Title: Gastrocnemius muscle metabolites in old male mice with LPS-induced acute lung injury versus sham

Twenty-month-old male C57Bl6J mice received intratracheal E. coli lipopolysaccharide to cause acute lung injury, a model of the muscle wasting seen in older patients with acute respiratory distress syndrome. Controls received intratracheal water. Gastrocnemius muscle was then profiled by non-targeted gas chromatography–mass spectrometry. The study links this wasting to the ubiquitin ligase MuRF1, which may also restrain fatty acid oxidation.

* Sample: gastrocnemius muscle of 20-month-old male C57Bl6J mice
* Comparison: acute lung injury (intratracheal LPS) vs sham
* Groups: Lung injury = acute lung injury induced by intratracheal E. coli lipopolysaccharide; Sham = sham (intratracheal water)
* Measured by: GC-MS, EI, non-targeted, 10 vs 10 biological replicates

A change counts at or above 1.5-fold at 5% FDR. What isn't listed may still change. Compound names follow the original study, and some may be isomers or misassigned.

Of 78 compounds tested, 2 were higher and 1 lower in “Lung injury” than in “Sham”.

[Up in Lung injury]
* Ornithine | 4.6-fold, 5/5 agree
* Linoleic acid | 1.6-fold, 10/10 agree

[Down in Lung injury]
* Lactic acid | 1.5-fold, 10/10 agree

Ornithine shows the largest rise. It is made from arginine by arginase, an enzyme induced during systemic inflammation, so the rise may reflect the body-wide response to lung injury rather than a process within the muscle itself. Linoleic acid is higher and lactic acid lower in injured mice, but few of the measured metabolites differ between the groups.